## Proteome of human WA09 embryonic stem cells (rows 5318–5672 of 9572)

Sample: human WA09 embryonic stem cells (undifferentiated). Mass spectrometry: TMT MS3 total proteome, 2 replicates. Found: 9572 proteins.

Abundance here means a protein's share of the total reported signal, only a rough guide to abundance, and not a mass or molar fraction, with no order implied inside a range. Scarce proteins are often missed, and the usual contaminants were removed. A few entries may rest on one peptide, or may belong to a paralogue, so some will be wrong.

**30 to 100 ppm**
• PTPN18
• TOMM6

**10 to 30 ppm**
• AADAT
• ABCA13
• ABCB4
• ABCB6
• ABHD17B
• ABLIM1
• ACAA1
• ADAM9
• AFAP1
• AFG2B
• AKTIP
• ALKBH4
• ANAPC4
• ANKRD27
• ANKRD46
• AP4S1
• APIP
• APTX
• ARFRP1
• ARHGAP28
• ARHGEF6
• ARL5B
• ARL6IP6
• ARMH3
• ARNT
• ASAH1
• ATE1
• ATG101
• ATP2A1
• ATP5F1D
• ATP6V0C
• AURKA
• B3GALT6
• BCOR
• BECN1
• BET1L
• BIN3
• BLTP2
• BMP2K
• BSCL2
• BSDC1
• C12orf57
• C17orf75
• CASP7
• CCDC146
• CCDC187
• CCNDBP1
• CCNY
• CD46
• CD63
• CD82
• CD99
• CDC37L1
• CDON
• CDR2
• CELF3
• CENPB
• CENPQ
• CEP192
• CEP72
• CEP76
• CERS4
• CHD6
• CHD9
• CHDH
• CHMP3
• CISD3
• CIZ1
• CLOCK
• COMMD4
• COMMD6
• COMMD7
• CORO2B
• COX7B
• CRIP1
• CRTAC1
• CXorf38
• CYBC1
• DCAF11
• DDR1
• DENND5B
• DEPDC1B
• DEPDC5
• DIAPH3
• DIP2A
• DNA2
• DNAH6
• DNAJB4
• DR1
• DTNB
• EFNB3
• EGFR
• ELP6
• EMB
• EPN2
• ERCC6
• ERI1
• EXD2
• FAM117B
• FAM133B
• FAM169A
• FAM186A
• FBLN1
• FGD1
• FKBP14
• FKBP1A
• FLCN
• FLRT3
• FNTB
• FREM2
• FRMD8
• FZD2
• GAB1
• GCFC2
• GFER
• GGA3
• GHDC
• GJB6
• GMFG
• GMIP
• GPC2
• GPCPD1
• GPRASP1
• GPRC5B
• GRIP1
• HASPIN
• HDAC7
• HEMK2
• HSD3B1
• IBA57
• IGF1R
• ILDR2
• IMPACT
• ING4
• INO80E
• IRF3
• JADE3
• KANK1
• KAT6B
• KDM1B
• KDM6A
• KIF16B
• KIF18A
• KIF3C
• KLF16
• KLHL22
• KLHL7
• LARP6
• LDLR
• LIMD1
• LINC00303
• LMOD1
• LNPEP
• LTBP4
• MBIP
• MBTD1
• MCF2L
• MCL1
• MDK
• MEIS2
• MGST3
• MIB2
• MITD1
• MLST8
• MNAT1
• MOB3A
• MRPL52
• MRPS17
• MRPS24
• MSANTD2
• MSL2
• MTFP1
• MTMR9
• MTNAP1
• MTX1
• MUL1
• MVB12A
• MYO19
• MYSM1
• MZT1
• NABP2
• NCKIPSD
• NCOA1
• NDUFA13
• NDUFAF1
• NDUFB7
• NDUFB8
• NEDD4
• NEU1
• NFAT5
• NFYA
• NHP2
• NKIRAS2
• NLGN3
• NME3
• NPAT
• NRF1
• NSMCE2
• NXT1
• OSTC
• PAN2
• PARD6B
• PCGF6
• PDE1B
• PEAK1
• PHLDB2
• PIAS4
• PIK3R1
• PIP4K2A
• PKD2
• PLEKHA8
• PLOD2
• PLSCR3
• PLXDC2
• PNMA8A
• POLG2
• PPFIA2
• PPIP5K1
• PPP1R13L
• PPP2R5C
• PRAMEF20
• PRKD1
• PRKX
• PRMT2
• PROSER1
• PSEN1
• PTCD2
• PTPN6
• PTPRK
• R3HDM1
• RAB19
• RAB33A
• RAB39A
• RAB43
• RABIF
• RAD17
• RAI1
• RANBP10
• RAP2C
• RASA3
• RASAL2
• RBKS
• RBM20
• RBM7
• REV1
• RLIG1
• RMND5A
• RNF145
• RNF220
• RP9
• RPL36AL
• RUSF1
• RWDD4
• RYR1
• RYR3
• SBF2
• SCARB1
• SCO2
• SCRN2
• SDC1
• SDSL
• SELENOO
• SENP8
• SERINC3
• SFXN5
• SHPK
• SHPRH
• SIL1
• SKA2
• SLC12A9
• SLC1A3
• SLC27A3
• SLC30A1
• SLC4A11
• SMAD1
• SMCO1
• SNRPD3
• SNX30
• SOX5
• SPATA31E1
• SPINT1
• SRC
• SRCIN1
• SREBF2
• SRGAP1
• STAT2
• STAT6
• STEAP3
• STN1
• STX4
• SUOX
• SURF1
• SYVN1
• TACC1
• TAF6L
• TAMM41
• TCF4
• TCF7L1
• TCHH
• TDG
• TEAD3
• THEMIS2
• THTPA
• TMEM126A
• TMEM132C
• TMEM181
• TMEM63B
• TMLHE
• TNRC18
• TRAF3IP1
• TRAF4
• TRAPPC9
• TRIM21
• TRIM56
• TRIM65
• TRMT13
• TRMT2A
• TSEN2
• TUBGCP4
• TUBGCP5
• TWSG1
• TYW3
• UBE2T
• ULK3
• UQCC1
• USF1
• USP1
• USP22
• VIT
• VPS25
• VPS52
• VRTN
• VSTM2L
• VWF
• WARS2
• WDR35
• WDR59
• WDR81
• WDTC1
• XPO6
• XYLB
• YBEY
• ZBTB11
• ZBTB8OS
• ZDHHC2
• ZNF146
• ZNF148
• ZNF24
• ZNF316
• ZNF593
• ZNF8
• ZNF93
• ZYG11B